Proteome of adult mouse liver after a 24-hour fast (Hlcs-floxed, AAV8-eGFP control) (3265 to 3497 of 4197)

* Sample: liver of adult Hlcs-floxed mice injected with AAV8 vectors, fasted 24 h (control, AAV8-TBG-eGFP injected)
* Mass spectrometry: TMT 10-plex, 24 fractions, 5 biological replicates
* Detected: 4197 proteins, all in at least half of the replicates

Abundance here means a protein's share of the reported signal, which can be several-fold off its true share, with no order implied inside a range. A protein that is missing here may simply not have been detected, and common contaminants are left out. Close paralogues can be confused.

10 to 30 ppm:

| id | protein id | description |
| --- | --- | --- |
| Aasdhppt | Q9CQF6 | L-aminoadipate-semialdehyde dehydrogenase-phosphopantetheinyl transferase |
| Acot9 | Q9R0X4 | Acyl-coenzyme A thioesterase 9, mitochondrial |
| Actr10 | Q9QZB7 | Actin-related protein 10 |
| Adh7 | Q64437 | All-trans-retinol dehydrogenase [NAD(+)] ADH7 |
| Afg3l1 | Q920A7 | Mitochondrial inner membrane m-AAA protease component AFG3L1 |
| Ahnak2 | NP_001365427.1 | protein AHNAK2 isoform 1 |
| Akap12 | Q9WTQ5 | A-kinase anchor protein 12 |
| Akr1b10 | NP_765986.3 | aldo-keto reductase family 1, member B10 |
| Angel2 | Q8K1C0 | Protein angel homolog 2 |
| Angptl3 | Q9R182 | Angiopoietin-related protein 3 |
| Ankhd1 | NP_780584.2 | ankyrin repeat and KH domain-containing protein 1 |
| Arl5b | Q9D4P0 | ADP-ribosylation factor-like protein 5B |
| Armt1 | A6H630 | Damage-control phosphatase ARMT1 |
| Arvcf | P98203 | Splicing regulator ARVCF |
| Bag5 | Q8CI32 | BAG family molecular chaperone regulator 5 |
| Banf1 | O54962 | Barrier-to-autointegration factor |
| Bid | P70444 | BH3-interacting domain death agonist |
| Bpnt2 | Q80V26 | Golgi-resident adenosine 3',5'-bisphosphate 3'-phosphatase |
| Brcc3 | P46737 | Lys-63-specific deubiquitinase BRCC36 |
| C1rl | Q3UZ09 | Complement C1r subcomponent-like protein |
| Camk1 | Q91YS8 | Calcium/calmodulin-dependent protein kinase type 1 |
| Cbr3 | Q8K354 | Carbonyl reductase [NADPH] 3 |
| Cbx1 | P83917 | Chromobox protein homolog 1 |
| Ccdc22 | Q9JIG7 | Coiled-coil domain-containing protein 22 |
| Cd151 | O35566 | CD151 antigen |
| Cdh4 | P39038 | Cadherin-4 |
| Cdk6 | Q64261 | Cyclin-dependent kinase 6 |
| Cdkn2c | Q60772 | Cyclin-dependent kinase 4 inhibitor C |
| Ceacam1 | P31809 | Cell adhesion molecule CEACAM1 |
| Cenpv | Q9CXS4 | Centromere protein V |
| Ces1b | NP_001074841.1 | carboxylesterase 1B isoform 1 precursor |
| Ces1h | NP_001357759.1 | carboxylesterase 1H precursor |
| Cldn3 | Q9Z0G9 | Claudin-3 |
| Clec2d | Q91V08 | C-type lectin domain family 2 member D |
| Clmn | Q8C5W0 | Calmin |
| Cnbp | P53996 | CCHC-type zinc finger nucleic acid binding protein |
| Cnot2 | Q8C5L3 | CCR4-NOT transcription complex subunit 2 |
| Col18a1 | XP_006513236.1 | collagen alpha-1(XVIII) chain isoform X1 |
| COX1 | YP_001686700.1 | cytochrome c oxidase subunit I (mitochondrion) |
| Crybg1 | NP_001355234.1 | beta/gamma crystallin domain-containing protein 1 isoform 1 |
| Csrp2 | P97314 | Cysteine and glycine-rich protein 2 |
| Cst3 | P21460 | Cystatin-C |
| Cstf3 | Q99LI7 | Cleavage stimulation factor subunit 3 |
| Ctss | NP_001254624.2 | cathepsin S isoform 1 preproprotein |
| Cyp2b10 | NP_034129.1 | cytochrome P450 2B10 precursor |
| Cyp2d12 | NP_958748.1 | cytochrome P450, family 2, subfamily d, polypeptide 12 isoform 1 |
| Cyp4a12b | A2A974 | Cytochrome P450 4A12B |
| Dap3 | Q9ER88 | Small ribosomal subunit protein mS29 |
| Dctn4 | Q8CBY8 | Dynactin subunit 4 |
| Dctn5 | Q9QZB9 | Dynactin subunit 5 |
| Ddhd2 | Q80Y98 | Triacylglycerol hydrolase DDHD2 |
| Desi2 | Q9D291 | Deubiquitinase DESI2 |
| Dhx30 | Q99PU8 | ATP-dependent RNA helicase DHX30 |
| Dnajc21 | E9Q8D0 | DnaJ homolog subfamily C member 21 |
| Dnph1 | Q80VJ3 | 5-hydroxymethyl-dUMP N-hydrolase |
| Dpy19l1 | A6X919 | Protein C-mannosyl-transferase DPY19L1 |
| Dpysl3 | NP_001278384.1 | dihydropyrimidinase-related protein 3 CRMP4b |
| Dtnbp1 | Q91WZ8 | Dysbindin |
| Dusp28 | Q8BTR5 | Dual specificity phosphatase 28 |
| Edem2 | Q8BJT9 | ER degradation-enhancing alpha-mannosidase-like protein 2 |
| Eif2s3y | Q9Z0N2 | Eukaryotic translation initiation factor 2 subunit 3, Y-linked |
| Elmod2 | Q8BGF6 | ELMO domain-containing protein 2 |
| Eng | Q63961 | Endoglin |
| Entpd2 | O55026 | Ectonucleoside triphosphate diphosphohydrolase 2 |
| Fads1 | Q920L1 | Acyl-CoA (8-3)-desaturase |
| Fam210a | Q8BGY7 | Protein FAM210A |
| Fam98c | NP_001139495.1 | protein FAM98C |
| Farp2 | Q91VS8 | FERM, ARHGEF and pleckstrin domain-containing protein 2 |
| Fen1 | XP_006526724.1 | flap endonuclease 1 isoform X1 |
| G0s2 | Q61585 | G0/G1 switch protein 2 |
| Gabarapl2 | P60521 | Gamma-aminobutyric acid receptor-associated protein-like 2 |
| Gfpt2 | Q9Z2Z9 | Glutamine--fructose-6-phosphate aminotransferase [isomerizing] 2 |
| Gls | D3Z7P3 | Glutaminase kidney isoform, mitochondrial |
| Gpat3 | Q8C0N2 | Glycerol-3-phosphate acyltransferase 3 |
| Gtf2b | P62915 | Transcription initiation factor IIB |
| H2-T23 | P06339 | H-2 class I histocompatibility antigen, D-37 alpha chain |
| Hamp | Q9EQ21 | Hepcidin |
| Hbb-b2 | P02089 | Hemoglobin subunit beta-2 |
| Hdac2 | P70288 | Histone deacetylase 2 |
| Hectd3 | Q3U487 | E3 ubiquitin-protein ligase HECTD3 |
| Hmox1 | P14901 | Heme oxygenase 1 |
| Hspa2 | P17156 | Heat shock-related 70 kDa protein 2 |
| Igf2bp3 | Q9CPN8 | Insulin-like growth factor 2 mRNA-binding protein 3 |
| Il6st | Q00560 | Interleukin-6 receptor subunit beta |
| Ireb2 | Q811J3 | Iron-responsive element-binding protein 2 |
| Irf2bpl | Q8K3X4 | Probable E3 ubiquitin-protein ligase IRF2BPL |
| Isyna1 | Q9JHU9 | Inositol-3-phosphate synthase 1 |
| Lamtor3 | O88653 | Ragulator complex protein LAMTOR3 |
| Ldlrap1 | Q8C142 | Low density lipoprotein receptor adapter protein 1 |
| Letmd1 | Q924L1 | LETM1 domain-containing protein 1 |
| Ltf | P08071 | Lactotransferrin |
| Luc7l | Q9CYI4 | Putative RNA-binding protein Luc7-like 1 |
| Map1s | Q8C052 | Microtubule-associated protein 1S |
| Mcmbp | Q8R3C0 | Mini-chromosome maintenance complex-binding protein |
| Mfap1b | NP_080496.1 | microfibrillar-associated protein 1A |
| Mfn1 | Q811U4 | Mitofusin-1 |
| Micos13 | Q8R404 | MICOS complex subunit MIC13 |
| Mrpl19 | Q9D338 | Large ribosomal subunit protein bL19m |
| Mrps14 | Q9CR88 | Small ribosomal subunit protein uS14m |
| Mrps18b | Q99N84 | Small ribosomal subunit protein mS40 |
| Msmo1 | Q9CRA4 | Methylsterol monooxygenase 1 |
| Mthfs | Q9D110 | 5-formyltetrahydrofolate cyclo-ligase |
| Mtrfr | Q80VP5 | Mitochondrial translation release factor in rescue |
| Mup8 | NP_001334060.1 | major urinary protein 8 precursor |
| Mvb12a | Q78HU3 | Multivesicular body subunit 12A |
| Nelfa | Q8BG30 | Negative elongation factor A |
| Nisch | Q80TM9 | Nischarin |
| Nolc1 | E9Q5C9 | Nucleolar and coiled-body phosphoprotein 1 |
| Nostrin | Q6WKZ7 | Nostrin |
| NP_001344167.1 | NP_001344167.1 | platelet-activating factor acetylhydrolase IB subunit alpha2 isoform a |
| NP_001344887.1 | NP_001344887.1 | double-stranded RNA-specific adenosine deaminase isoform 4 |
| NP_001346924.1 | NP_001346924.1 | nuclear pore complex protein Nup54 isoform 1 |
| NP_001351195.1 | NP_001351195.1 | actin-histidine N-methyltransferase isoform 1 |
| Nt5dc3 | Q3UHB1 | 5'-nucleotidase domain-containing protein 3 |
| Nubpl | Q9CWD8 | Iron-sulfur cluster transfer protein NUBPL |
| Nucb2 | P81117 | Nucleobindin-2 |
| Odr4 | Q4PJX1 | Protein odr-4 homolog |
| Ogfod1 | Q3U0K8 | Prolyl 3-hydroxylase OGFOD1 |
| Ogt | Q8CGY8 | UDP-N-acetylglucosamine--peptide N-acetylglucosaminyltransferase 110 kDa subunit |
| Palld | Q9ET54 | Palladin |
| Pef1 | Q8BFY6 | Peflin |
| Pelo | Q80X73 | Protein pelota homolog |
| Pex11a | Q9Z211 | Peroxisomal membrane protein 11A |
| Phf3 | NP_001074549.1 | PHD finger protein 3 |
| Pik3r1 | P26450 | Phosphatidylinositol 3-kinase regulatory subunit alpha |
| Pip4k2a | O70172 | Phosphatidylinositol 5-phosphate 4-kinase type-2 alpha |
| Pkn2 | Q8BWW9 | Serine/threonine-protein kinase N2 |
| Plec | Q9QXS1 | Plectin |
| Plpp3 | Q99JY8 | Phospholipid phosphatase 3 |
| Pltp | XP_036015508.1 | phospholipid transfer protein isoform X1 |
| Polr2m | Q6P6I6 | DNA-directed RNA polymerase II subunit GRINL1A |
| Ppp1r11 | Q8K1L5 | E3 ubiquitin-protein ligase PPP1R11 |
| Ppp1r3b | Q8C767 | Protein phosphatase 1 regulatory subunit 3B |
| Ppp3r1 | Q63810 | Calcineurin subunit B type 1 |
| Ppp4r1 | Q8K2V1 | Serine/threonine-protein phosphatase 4 regulatory subunit 1 |
| Pqbp1 | Q91VJ5 | Polyglutamine-binding protein 1 |
| Prkg1 | P0C605 | cGMP-dependent protein kinase 1 |
| Prpsap2 | Q8R574 | Phosphoribosyl pyrophosphate synthase-associated protein 2 |
| Ptgr1 | Q91YR9 | Prostaglandin reductase 1 |
| Ptpn12 | P35831 | Tyrosine-protein phosphatase non-receptor type 12 |
| Q9D9H8 | Q9D9H8 | Mitochondrial protein C2orf69 homolog |
| Qrsl1 | Q9CZN8 | Glutamyl-tRNA(Gln) amidotransferase subunit A, mitochondrial |
| Rab4b | Q91ZR1 | Ras-related protein Rab-4B |
| Rad21 | Q61550 | Double-strand-break repair protein rad21 homolog |
| Rap2a | Q80ZJ1 | Ras-related protein Rap-2a |
| Rbm12 | Q8R4X3 | RNA-binding protein 12 |
| Rdh9 | NP_694773.1 | retinol dehydrogenase 9 precursor |
| Retreg2 | Q6NS82 | Reticulophagy regulator 2 |
| Rhpn2 | Q8BWR8 | Rhophilin-2 |
| Rrp1 | P56183 | Ribosomal RNA processing protein 1 homolog A |
| Rxra | P28700 | Retinoic acid receptor RXR-alpha |
| Saal1 | Q9D2C2 | Protein SAAL1 |
| Sars2 | Q9JJL8 | Serine--tRNA ligase, mitochondrial |
| Sart1 | Q9Z315 | U4/U6.U5 tri-snRNP-associated protein 1 |
| Scyl3 | Q9DBQ7 | Protein-associating with the carboxyl-terminal domain of ezrin |
| Sec16b | Q91XT4 | Protein transport protein Sec16B |
| Septin8 | NP_001334425.1 | septin-8 isoform 4 |
| Serpina3f | Q80X76 | Serine protease inhibitor A3F |
| Serpinb1a | Q9D154 | Leukocyte elastase inhibitor A |
| Serpinf1 | P97298 | Pigment epithelium-derived factor |
| Sf3b4 | Q8QZY9 | Splicing factor 3B subunit 4 |
| Shc1 | P98083 | SHC-transforming protein 1 |
| Slc20a2 | Q80UP8 | Sodium-dependent phosphate transporter 2 |
| Slc37a4 | NP_001344658.1 | glucose-6-phosphate exchanger SLC37A4 isoform a |
| Smoc1 | Q8BLY1 | SPARC-related modular calcium-binding protein 1 |
| Snx17 | Q8BVL3 | Sorting nexin-17 |
| Sqstm1 | Q64337 | Sequestosome-1 |
| Stom | P54116 | Stomatin |
| Stx7 | NP_058077.2 | syntaxin-7 |
| Tapbpl | Q8VD31 | Tapasin-related protein |
| Tbc1d8b | A3KGB4 | TBC1 domain family member 8B |
| Tial1 | P70318 | Nucleolysin TIAR |
| Timm23 | NP_058593.2 | mitochondrial import inner membrane translocase subunit Tim23 |
| Tmem14c | Q9CQN6 | Transmembrane protein 14C |
| Tmf1 | B9EKI3 | TATA element modulatory factor |
| Tradd | Q3U0V2 | Tumor necrosis factor receptor type 1-associated DEATH domain protein |
| Trex1 | Q91XB0 | Three-prime repair exonuclease 1 |
| Trim33 | Q99PP7 | E3 ubiquitin-protein ligase TRIM33 |
| Trip4 | XP_030100323.1 | activating signal cointegrator 1 isoform X1 |
| Tsg101 | Q61187 | Tumor susceptibility gene 101 protein |
| Tstd3 | Q9D0B5 | Thiosulfate sulfurtransferase/rhodanese-like domain-containing protein 3 |
| Tuba1c | P68373 | Tubulin alpha-1C chain |
| Txndc9 | Q9CQ79 | Thioredoxin domain-containing protein 9 |
| Ubxn7 | NP_808301.3 | UBX domain-containing protein 7 |
| Uchl3 | Q9JKB1 | Ubiquitin carboxyl-terminal hydrolase isozyme L3 |
| Unc119b | Q8C4B4 | Protein unc-119 homolog B |
| Uri1 | Q3TLD5 | Unconventional prefoldin RPB5 interactor |
| Vac14 | Q80WQ2 | Protein VAC14 homolog |
| Vars2 | Q3U2A8 | Valine--tRNA ligase, mitochondrial |
| Vcam1 | NP_035823.3 | vascular cell adhesion protein 1 precursor |
| Vps11 | Q91W86 | Vacuolar protein sorting-associated protein 11 homolog |
| Vps33a | Q9D2N9 | Vacuolar protein sorting-associated protein 33A |
| Vsig4 | NP_808457.1 | V-set and immunoglobulin domain-containing protein 4 precursor |
| Wdr45 | Q91VM3 | WD repeat domain phosphoinositide-interacting protein 4 |
| XP_006496493.1 | XP_006496493.1 | arf-GAP domain and FG repeat-containing protein 1 isoform X1 |
| XP_006501514.1 | XP_006501514.1 | insulin receptor-related protein isoform X1 |
| XP_006503471.1 | XP_006503471.1 | tetratricopeptide repeat protein 4 isoform X1 |
| XP_006504094.1 | XP_006504094.1 | hepatocyte growth factor activator isoform X1 |
| XP_006505128.2 | XP_006505128.2 | inosine-5'-monophosphate dehydrogenase 1 isoform X1 |
| XP_006505643.1 | XP_006505643.1 | membrane-associated guanylate kinase, WW and PDZ domain-containing protein 1 isoform X1 |
| XP_006506226.1 | XP_006506226.1 | dysferlin isoform X1 |
| XP_006506982.1 | XP_006506982.1 | GTPase KRas isoform X2 |
| XP_006509248.1 | XP_006509248.1 | general transcription factor IIE subunit 2 isoform X1 |
| XP_006512749.1 | XP_006512749.1 | NHS-like protein 1 isoform X2 |
| XP_006514102.1 | XP_006514102.1 | activating signal cointegrator 1 complex subunit 1 isoform X1 |
| XP_006516266.1 | XP_006516266.1 | WD repeat-containing protein 20 isoform X1 |
| XP_006521814.1 | XP_006521814.1 | histone lysine acetyltransferase CREBBP isoform X1 |
| XP_006523963.1 | XP_006523963.1 | multiple coagulation factor deficiency protein 2 homolog isoform X1 |
| XP_006524181.1 | XP_006524181.1 | large proline-rich protein BAG6 isoform X14 |
| XP_006525784.1 | XP_006525784.1 | vitamin K-dependent protein C isoform X1 |
| XP_006530964.1 | XP_006530964.1 | enhancer of mRNA-decapping protein 4 isoform X1 |
| XP_006531359.1 | XP_006531359.1 | transcription factor 25 isoform X1 |
| XP_006533878.1 | XP_006533878.1 | cdc42 effector protein 4 isoform X1 |
| XP_006535255.1 | XP_006535255.1 | protein transport protein Sec31A isoform X1 |
| XP_006535736.1 | XP_006535736.1 | arf-GAP with GTPase, ANK repeat and PH domain-containing protein 3 isoform X1 |
| XP_006538757.1 | XP_006538757.1 | SUZ domain-containing protein 1 isoform X1 |
| XP_011238598.1 | XP_011238598.1 | tripartite motif-containing protein 2 isoform X1 |
| XP_011240634.1 | XP_011240634.1 | armadillo repeat-containing protein 6 isoform X1 |
| XP_011242304.1 | XP_011242304.1 | serine protease inhibitor A3C isoform X1 |
| XP_011249278.1 | XP_011249278.1 | E3 ubiquitin-protein ligase XIAP isoform X1 |
| XP_017176362.1 | XP_017176362.1 | 7SK snRNA methylphosphate capping enzyme isoform X1 |
| XP_030106454.1 | XP_030106454.1 | dymeclin isoform X4 |
| XP_030108859.1 | XP_030108859.1 | cytochrome P450, family 4, subfamily a, polypeptide 32 isoform X3 |
| XP_030109639.1 | XP_030109639.1 | mesoderm induction early response protein 1 isoform X5 |
| XP_036010446.1 | XP_036010446.1 | proteoglycan 4 isoform X12 |
| XP_036012601.1 | XP_036012601.1 | dual specificity mitogen-activated protein kinase kinase 6 isoform X2 |
| XP_036014307.1 | XP_036014307.1 | BCL2/adenovirus E1B 19 kDa protein-interacting protein 3-like isoform X1 |
| XP_036015118.1 | XP_036015118.1 | nuclear pore complex protein Nup50 isoform X1 |
| XP_036018419.1 | XP_036018419.1 | E3 ubiquitin-protein ligase UBR3 isoform X1 |
| XP_036018747.1 | XP_036018747.1 | ankyrin-2 isoform X49 |
| XP_036020638.1 | XP_036020638.1 | AP-1 complex subunit sigma-1A isoform X1 |
| Ylpm1 | NP_848140.3 | YLP motif-containing protein 1 isoform 1 |
| Znf830 | Q8R1N0 | Zinc finger protein 830 |